Polar metabolites of mouse skeletal muscle from sarcoma-bearing mice (HILIC positive mode)

These mice carry a tamoxifen-inducible Cre in Pax7-expressing muscle satellite cells, floxed p53 and a Cre-activated oncogenic Nras allele. Injecting 4-hydroxytamoxifen into the gastrocnemius deletes p53 and switches on mutant Nras there, producing soft tissue sarcomas in the hind limb. Skeletal muscle was collected from these tumour-bearing mice after a 6 h fast. Polar metabolites were extracted in cold 80% methanol and measured by hydrophilic interaction chromatography coupled to high-resolution mass spectrometry in positive ion mode.

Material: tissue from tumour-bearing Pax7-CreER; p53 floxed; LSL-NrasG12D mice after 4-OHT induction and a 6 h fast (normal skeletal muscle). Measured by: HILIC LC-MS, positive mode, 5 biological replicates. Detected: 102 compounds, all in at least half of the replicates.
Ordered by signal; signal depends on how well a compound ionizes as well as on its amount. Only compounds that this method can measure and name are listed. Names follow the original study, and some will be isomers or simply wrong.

rank,molecule,detected_in
1,Creatine,5/5
2,CAR 2:0,5/5
3,Carnitine,5/5
4,Betaine,5/5
5,Choline,5/5
6,Nicotinamide,5/5
7,Glutamine,5/5
8,Creatinine,5/5
9,Glycerophosphocholine,5/5
10,Glutathione,5/5
11,Phenylalanine,5/5
12,CAR 18:1,5/5
13,Alanine,5/5
14,CAR 4:0,5/5
15,Proline or N-Acetyl-3-aminopropanal,5/5
16,CAR 16:0,5/5
17,Phosphocholine,5/5
18,CAR 18:2,5/5
19,"N6,N6,N6-Trimethyllysine",5/5
20,Histidine,5/5
21,Acetylcholine or gamma-Butyrobetaine,5/5
22,Citrulline,5/5
23,CAR 4:0;OH,5/5
24,CAR 16:1,5/5
25,Threonine,5/5
26,Methionine,5/5
27,CAR 3:0,5/5
28,Serine,5/5
29,CAR 14:0,5/5
30,1-Methylnicotinamide,5/5
31,Tyrosine,5/5
32,CAR 18:0,5/5
33,NAD+,5/5
34,Spermidine dialdehyde,5/5
35,Ureidopropionic acid or Glycylglycine,5/5
36,Asparagine,5/5
37,Adenosine,5/5
38,CAR 12:0,5/5
39,CAR 8:0,5/5
40,Glycine,5/5
41,Cytosine,5/5
42,3-Hydroxyisovalerylcarnitine,5/5
43,Trimethylamine N-oxide,5/5
44,Adenine,5/5
45,CAR 10:0,5/5
46,CAR 18:3,5/5
47,Succinylcarnitine,5/5
48,Ornithine,5/5
49,5-Guanidino-2-oxopentanoic acid,5/5
50,CAR 16:0;OH,5/5
51,Coenzyme A,5/5
52,Glutathione disulfide,5/5
53,Dimethylglycine,5/5
54,S-Adenosylmethionine,5/5
55,Benzoic acid,5/5
56,CAR 10:1,5/5
57,Cysteinylglycine,5/5
58,CAR 17:0,5/5
59,Mevalonic acid,5/5
60,5'-Methylthioadenosine,5/5
61,N2-Acetylornithine,5/5
62,Sphingosine or 3-Ketosphinganine,5/5
63,Methylimidazoleacetic acid,5/5
64,Urocanic acid,5/5
65,Thymine or Imidazoleacetic acid,5/5
66,CAR 15:0,5/5
67,CDP-choline,5/5
68,"3-Hydroxy-N6,N6,N6-trimethyllysine",5/5
69,CAR 5:1,5/5
70,CAR 8:1,5/5
71,CAR 14:1,5/5
72,Glucosamine,5/5
73,Methionine sulfoxide,5/5
74,CAR 16:1;OH,5/5
75,N-Glycolylneuraminic acid,5/5
76,Glycylproline or Prolylglycine,5/5
77,2'-Deoxycytidine,5/5
78,CDP-ethanolamine,5/5
79,Cysteine,5/5
80,"Salsolinol or N,N-Dimethyldopaminequinone",5/5
81,Kynurenine,5/5
82,Biotin,5/5
83,S-Adenosylhomocysteine,5/5
84,N-Acetylneuraminic acid,5/5
85,4-Imidazolone-5-propanoic acid,5/5
86,Bilirubin,5/5
87,Guanine,5/5
88,Cystathionine,5/5
89,FAD,5/5
90,CMP-N-acetylneuraminic acid,5/5
91,Riboflavin,5/5
92,5-Hydroxyindoleacetic acid,5/5
93,N-Ribosylnicotinamide,5/5
94,D-Alanyl-D-alanine,5/5
95,Alanylleucine,5/5
96,Phenylacetaldehyde,5/5
97,Phosphodimethylethanolamine,5/5
98,Man-beta1-4-GlcNAc,5/5
99,Methyl indole-3-acetate,5/5
100,Glutarylcarnitine,5/5
101,Acetyl adenylate,3/5
102,Xanthosine,3/5

Creatine leads by a wide margin, as expected for muscle with its large creatine/phosphocreatine energy buffer. Free carnitine and a long series of acylcarnitines, led by acetylcarnitine, reflect the high fatty-acid oxidation capacity of muscle. Betaine, choline and glutamine are also among the most abundant signals.